NR1I3 Apolipoprotein A-II in Felis catus

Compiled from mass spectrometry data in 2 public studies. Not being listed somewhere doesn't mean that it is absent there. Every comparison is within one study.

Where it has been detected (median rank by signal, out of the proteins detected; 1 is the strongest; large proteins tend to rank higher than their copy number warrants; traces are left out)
- connective tissue — no. 120 of 1800 (1 study)
- skeletal muscle — no. 1000 of 2100 (1 study)
- oocytes — no. 1600 of 3200 (1 study)